# ilvC – Ketol-acid reductoisomerase (NADP(+)), Akkermansia muciniphila

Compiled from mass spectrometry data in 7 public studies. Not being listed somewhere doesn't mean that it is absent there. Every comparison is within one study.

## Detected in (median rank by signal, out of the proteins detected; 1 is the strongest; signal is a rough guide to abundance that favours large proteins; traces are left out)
cultured cells; no. 120 of 1300 (5 studies, 23 to 170)
feces (Mus musculus with Bacteroides caecimuris with Akkermansia muciniphila); no. 1300 of 3900 (1 study)

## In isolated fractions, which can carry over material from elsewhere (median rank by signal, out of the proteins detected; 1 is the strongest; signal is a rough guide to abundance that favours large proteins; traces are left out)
cultured cells, EV-free supernatant; no. 47 of 1000 (1 study)
cultured cells, extracellular vesicles; no. 170 of 1200 (1 study)

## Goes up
feces of gnotobiotic mice colonized with Bacteroides caecimuris; added Akkermansia muciniphila vs Bacteroides caecimuris alone, in control mice: quantified only in wild type, +Akkermansia (n=6)
feces of gnotobiotic mice colonized with Bacteroides caecimuris; added Akkermansia muciniphila vs Bacteroides caecimuris alone, in Hsp60-deleted mice: quantified only in Hsp60 deletion, +Akkermansia (n=6)

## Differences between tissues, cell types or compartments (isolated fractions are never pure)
secreted fractions of Akkermansia muciniphila culture medium; extracellular vesicles vs EV-free supernatant: 5.5-fold lower (n=3)